# Pseudomonas putida PP_3786 (Aminotransferase) [Q88GD8]

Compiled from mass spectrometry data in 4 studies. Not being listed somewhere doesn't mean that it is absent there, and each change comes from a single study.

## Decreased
- glucose with acetate vs glucose alone — Pseudomonas putida KT2440 wild-type strain cultures — 2.3× (n=3)
- evolved strain LSM1 vs parental strain JE3692, both in glucose minimal medium — cells of engineered Pseudomonas putida KT2440 strains — 52× (n=4)
- evolved strain LSM1 vs parental strain JE3692, both in high sugar mixture medium — cells of engineered Pseudomonas putida KT2440 strains — 210× (n=4)
- 1 g/L isoprenol vs glucose — Pseudomonas putida KT2440 wild-type cells carrying plasmid pTE518 — 3.7× (n=2)
- 24 h vs 8 h in deepwell plates — Pseudomonas putida KT2440 engineered strain 2595 — quantified only in deepwell 8 h (n=3)
- 48 h vs 8 h in deepwell plates — Pseudomonas putida KT2440 engineered strain 2595 — quantified only in deepwell 8 h (n=3)
- 24 h vs 8 h in tubes — Pseudomonas putida KT2440 engineered strain 2595 — 4.5× (n=3)
- 48 h vs 8 h in tubes — Pseudomonas putida KT2440 engineered strain 2595 — quantified only in tube 8 h (n=3)
- acetate-evolved clone vs parental strain, both grown in 100 mM acetate — genome-reduced Pseudomonas putida KT2440 SEM1.4 cells grown on acetate minimal medium — quantified only in Parental (n=4)
- gacA E197K and fabB L77P double mutant vs parental strain, both grown in 100 mM acetate — genome-reduced Pseudomonas putida KT2440 SEM1.4 cells grown on acetate minimal medium — quantified only in Parental (n=4)